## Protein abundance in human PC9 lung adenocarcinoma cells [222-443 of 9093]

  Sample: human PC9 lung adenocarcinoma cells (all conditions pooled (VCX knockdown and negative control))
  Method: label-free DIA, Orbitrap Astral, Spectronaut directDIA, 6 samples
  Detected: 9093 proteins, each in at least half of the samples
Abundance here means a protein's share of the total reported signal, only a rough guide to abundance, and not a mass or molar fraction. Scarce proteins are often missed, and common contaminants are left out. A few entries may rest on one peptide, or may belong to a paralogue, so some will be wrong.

gene_or_accession	name	abundance (%)
194239729	elongation factor 1-delta isoform 4	0.076
5031877	lamin-B1 isoform 1	0.076
118601081	heterogeneous nuclear ribonucleoprotein U-like protein 2	0.076
283135173	RNA-binding protein FUS isoform 3	0.076
24308201	adipocyte plasma membrane-associated protein	0.076
66879664	ADP-ribosylation factor 1	0.076
6912238	peroxiredoxin-5, mitochondrial isoform a precursor	0.076
55956921	heterogeneous nuclear ribonucleoprotein A/B isoform b	0.076
111494251	rho-related GTP-binding protein RhoC precursor	0.076
256222411	filamin-B isoform 1	0.076
4758504	3-hydroxyacyl-CoA dehydrogenase type-2 isoform 1	0.075
333360851	serpin H1 precursor	0.075
14110407	heterogeneous nuclear ribonucleoprotein D-like isoform a	0.074
5803181	stress-induced-phosphoprotein 1	0.074
119395742	integrin alpha-6 isoform b precursor	0.074
301171467	ATP-dependent RNA helicase DDX3X isoform 2	0.074
16117791	60S ribosomal protein L35a	0.074
4506649	60S ribosomal protein L3 isoform a	0.073
29568103	U1 small nuclear ribonucleoprotein 70 kDa	0.072
226529917	triosephosphate isomerase isoform 2	0.072
388240801	lamin-B2	0.072
4502205	ADP-ribosylation factor 4	0.072
5174735	tubulin beta-4B chain	0.072
68051721	neutral cholesterol ester hydrolase 1 isoform b	0.072
206597441	aldehyde dehydrogenase, dimeric NADP-preferring	0.071
6005942	transitional endoplasmic reticulum ATPase	0.071
38455427	T-complex protein 1 subunit delta isoform a	0.071
48255937	CD44 antigen isoform 2 precursor	0.071
323276700	40S ribosomal protein S10	0.07
13994151	PDZ and LIM domain protein 1	0.07
4506609	60S ribosomal protein L19	0.07
21361181	sodium/potassium-transporting ATPase subunit alpha-1 isoform a	0.07
46593007	cytochrome b-c1 complex subunit 1, mitochondrial precursor	0.07
9845509	ras-related C3 botulinum toxin substrate 1 isoform Rac1b	0.07
78214522	60S ribosomal protein L38	0.069
38202257	neutral alpha-glucosidase AB isoform 2 precursor	0.069
15451856	caveolin-1 isoform alpha	0.069
4506619	60S ribosomal protein L24	0.069
56699409	RNA-binding motif protein, X chromosome isoform 1	0.069
16418397	protein MAL2	0.069
9951915	adenosylhomocysteinase isoform 1	0.068
4506631	60S ribosomal protein L30	0.068
4502549	calmodulin	0.068
71772415	40S ribosomal protein S15a	0.068
4759160	small nuclear ribonucleoprotein Sm D3	0.068
7657257	mitochondrial import receptor subunit TOM20 homolog	0.067
15991827	hexokinase-1 isoform HKI-R	0.067
14790190	msx2-interacting protein	0.067
13904870	40S ribosomal protein S5	0.067
13128860	histone deacetylase 1	0.067
469608407	transgelin-2 isoform b	0.067
38327552	ras GTPase-activating protein-binding protein 1	0.067
38372919	basigin isoform 1 precursor	0.066
4505415	NAD(P)H dehydrogenase [quinone] 1 isoform a	0.066
77404397	staphylococcal nuclease domain-containing protein 1	0.066
24119203	tropomyosin alpha-3 chain isoform 2	0.066
4885281	glutamate dehydrogenase 1, mitochondrial precursor	0.065
62244044	OCIA domain-containing protein 2 isoform 1	0.065
311078508	histone-binding protein RBBP7 isoform 1	0.065
4758012	clathrin heavy chain 1	0.065
4505571	sequestosome-1 isoform 1	0.065
48762932	T-complex protein 1 subunit theta	0.064
148470406	heterogeneous nuclear ribonucleoprotein F	0.064
4506675	dolichyl-diphosphooligosaccharide--protein glycosyltransferase subunit 1 precursor	0.064
78000183	60S ribosomal protein L14	0.064
306482646	serine/arginine-rich splicing factor 2	0.064
194688147	serine/threonine-protein phosphatase 2B catalytic subunit alpha isoform isoform 2	0.063
284448551	NADH-cytochrome b5 reductase 3 isoform 3	0.063
67944630	60S ribosomal protein L9	0.063
114796644	regulator of chromosome condensation isoform a	0.062
7657381	pre-mRNA-processing factor 19	0.062
50593002	U2 small nuclear ribonucleoprotein A'	0.062
4506681	40S ribosomal protein S11	0.062
13654278	SRA stem-loop-interacting RNA-binding protein, mitochondrial isoform 1 precursor	0.062
4502027	serum albumin preproprotein	0.062
66346679	plasminogen activator inhibitor 1 RNA-binding protein isoform 1	0.062
4506455	reticulocalbin-1 precursor	0.061
5803227	14-3-3 protein theta	0.061
13129092	transmembrane protein 109 precursor	0.061
18104948	60S ribosomal protein L21	0.061
5803023	vesicular integral-membrane protein VIP36 precursor	0.061
354725902	ras-related protein Rab-5B isoform 1	0.061
189458819	transferrin receptor protein 1	0.061
42794771	thioredoxin domain-containing protein 5 isoform 1 precursor	0.06
4506629	60S ribosomal protein L29	0.06
4506189	proteasome subunit alpha type-7	0.06
163965364	nascent polypeptide-associated complex subunit alpha isoform b	0.06
4507813	UDP-glucose 6-dehydrogenase isoform 1	0.06
21359867	cytochrome c1, heme protein, mitochondrial	0.06
5453559	ATP synthase subunit d, mitochondrial isoform a	0.06
217272894	116 kDa U5 small nuclear ribonucleoprotein component isoform b	0.06
4505185	macrophage migration inhibitory factor	0.059
19923193	hsc70-interacting protein isoform 1	0.059
24307939	T-complex protein 1 subunit epsilon	0.059
303227926	matrin-3 isoform a	0.059
4507241	FACT complex subunit SSRP1	0.059
22538437	cathepsin B preproprotein	0.059
157412328	coronin-1C isoform a	0.059
21464101	14-3-3 protein gamma	0.059
148529014	DNA damage-binding protein 1	0.059
4758638	peroxiredoxin-6	0.058
5453678	epididymal secretory protein E1 precursor	0.058
4506701	40S ribosomal protein S23	0.058
167001141	glypican-1 precursor	0.058
112382250	spectrin beta chain, non-erythrocytic 1 isoform 1	0.058
15431306	60S ribosomal protein L8	0.058
222352151	poly(rC)-binding protein 1	0.058
38454194	gamma-tubulin complex component 4	0.058
4501867	aconitate hydratase, mitochondrial precursor	0.058
16117789	60S ribosomal protein L34	0.057
8051631	RNA-binding protein Raly isoform 1	0.057
10863945	X-ray repair cross-complementing protein 5	0.057
5454064	RNA-binding protein 14 isoform 1	0.056
5729875	membrane-associated progesterone receptor component 1	0.056
4503607	electron transfer flavoprotein subunit alpha, mitochondrial isoform a	0.056
5174661	protein S100-A2	0.056
4506003	serine/threonine-protein phosphatase PP1-alpha catalytic subunit isoform 1	0.056
311771535	T-complex protein 1 subunit beta isoform 2	0.056
14165464	polypyrimidine tract-binding protein 1 isoform b	0.056
4758256	eukaryotic translation initiation factor 2 subunit 1	0.055
4505753	phosphoglycerate mutase 1	0.055
4502985	cytochrome c oxidase subunit 6B1	0.055
4758876	polyadenylate-binding protein 2	0.055
4506715	40S ribosomal protein S28	0.055
4507877	vinculin isoform VCL	0.055
374671789	single-stranded DNA-binding protein, mitochondrial precursor	0.055
156416003	succinate dehydrogenase [ubiquinone] flavoprotein subunit, mitochondrial	0.055
224589127	transmembrane protein 33	0.055
7656952	calcyclin-binding protein isoform 1	0.054
208973244	14-3-3 protein zeta/delta	0.054
5032093	neutral amino acid transporter B(0) isoform 1	0.054
6005860	60S ribosomal protein L35	0.054
223890243	60S ribosomal protein L10 isoform a	0.054
5730023	ruvB-like 2	0.054
163644321	cytochrome b-c1 complex subunit Rieske, mitochondrial	0.054
4502013	adenylate kinase 2, mitochondrial isoform a	0.054
8923934	UDP-N-acetylglucosamine transferase subunit ALG13 homolog isoform 2	0.054
4506753	ruvB-like 1	0.054
4506903	serine/arginine-rich splicing factor 9	0.054
238776833	THO complex subunit 4	0.054
98986464	transmembrane emp24 domain-containing protein 10 precursor	0.053
52632383	heterogeneous nuclear ribonucleoprotein L isoform a	0.053
33239451	proliferating cell nuclear antigen	0.053
50592988	cytochrome b-c1 complex subunit 2, mitochondrial precursor	0.053
5031755	heterogeneous nuclear ribonucleoprotein R isoform 2	0.053
5730027	KH domain-containing, RNA-binding, signal transduction-associated protein 1 isoform 1	0.053
5453549	peroxiredoxin-4 precursor	0.053
5454088	acidic leucine-rich nuclear phosphoprotein 32 family member B	0.053
14251209	chloride intracellular channel protein 1	0.053
217416369	GTP-binding protein SAR1a	0.052
10863997	polypyrimidine tract-binding protein 2	0.052
208879465	voltage-dependent anion-selective channel protein 3 isoform 2	0.052
55743130	60S ribosomal protein L32	0.052
19718759	myoferlin isoform b	0.052
7669503	lysosome-associated membrane glycoprotein 2 isoform B precursor	0.052
73760405	thymopoietin isoform beta	0.051
24308295	grpE protein homolog 1, mitochondrial precursor	0.051
83367072	eukaryotic translation initiation factor 3 subunit B	0.051
40068518	6-phosphogluconate dehydrogenase, decarboxylating	0.051
281604136	serine/threonine-protein phosphatase PGAM5, mitochondrial isoform 1	0.051
169404009	translocon-associated protein subunit alpha precursor	0.051
20357552	src substrate cortactin isoform a	0.051
385198059	putative ribosomal RNA methyltransferase NOP2 isoform 2	0.051
302699237	eukaryotic translation initiation factor 4 gamma 1 isoform 1	0.051
4502303	ATP synthase subunit O, mitochondrial precursor	0.051
5032179	transcription intermediary factor 1-beta	0.051
13236587	transmembrane protein 43	0.05
14141159	heterogeneous nuclear ribonucleoprotein H3 isoform b	0.05
4505257	moesin	0.05
429836837	signal peptidase complex catalytic subunit SEC11A isoform 4	0.05
4506051	DNA primase small subunit	0.05
22202629	apoptosis-inducing factor 1, mitochondrial isoform 2 precursor	0.05
20544151	chromobox protein homolog 3	0.049
118498359	ribosomal L1 domain-containing protein 1	0.049
4503483	elongation factor 2	0.049
17402900	far upstream element-binding protein 1	0.049
156713442	proteasome subunit alpha type-4 isoform 1	0.049
311771694	ARPC4-TTLL3 fusion protein	0.049
386869519	microsomal glutathione S-transferase 1 isoform a	0.049
154355000	far upstream element-binding protein 2	0.049
4758356	flap endonuclease 1	0.049
23110925	proteasome subunit beta type-6 isoform 1 proprotein	0.049
21264343	scaffold attachment factor B1 isoform 3	0.049
42794754	long-chain-fatty-acid--CoA ligase 3	0.049
303227928	matrin-3 isoform b	0.048
38201714	ELAV-like protein 1	0.048
112380628	lysosome-associated membrane glycoprotein 1 precursor	0.048
389616156	eukaryotic translation initiation factor 3 subunit C	0.048
194595509	spectrin alpha chain, non-erythrocytic 1 isoform 1	0.048
4759098	transformer-2 protein homolog beta isoform 1	0.048
4504517	heat shock protein beta-1	0.048
50345991	ATP synthase subunit delta, mitochondrial precursor	0.048
34098946	nuclease-sensitive element-binding protein 1	0.048
91199540	dihydrolipoyl dehydrogenase, mitochondrial precursor	0.048
4759158	small nuclear ribonucleoprotein Sm D2 isoform 1	0.048
145309313	polypeptide N-acetylgalactosaminyltransferase 13	0.048
7019415	protein transport protein Sec61 subunit alpha isoform 1	0.048
187830777	cellular tumor antigen p53 isoform a	0.048
25777602	26S proteasome non-ATPase regulatory subunit 2	0.048
4758484	glutathione S-transferase omega-1 isoform 1	0.047
349732192	polypyrimidine tract-binding protein 3 isoform 6	0.047
7661920	eukaryotic initiation factor 4A-III	0.047
63162572	T-complex protein 1 subunit gamma isoform a	0.047
7657069	ERO1-like protein alpha precursor	0.047
4503249	protein DEK isoform 1	0.047
4503253	dolichyl-diphosphooligosaccharide--protein glycosyltransferase subunit DAD1	0.047
39995082	tRNA (cytosine(34)-C(5))-methyltransferase isoform 1	0.047
237649012	probable rRNA-processing protein EBP2 isoform 1	0.047
83376130	elongation factor 1-beta	0.046
20070205	ladinin-1	0.046
19743875	fumarate hydratase, mitochondrial	0.046
4885111	calmodulin-like protein 3	0.046
57863257	T-complex protein 1 subunit alpha isoform a	0.046
151301219	protein arginine N-methyltransferase 1 isoform 3	0.046
18426915	drebrin isoform a	0.046
46852147	isoleucine--tRNA ligase, mitochondrial precursor	0.046
4506711	40S ribosomal protein S27	0.046
5174637	peptidyl-prolyl cis-trans isomerase E isoform 1	0.046
290542363	caveolin-1 isoform beta	0.046
148277065	thioredoxin reductase 1, cytoplasmic isoform 1	0.046
23110939	proteasome subunit alpha type-3 isoform 2	0.046
4758302	enhancer of rudimentary homolog	0.046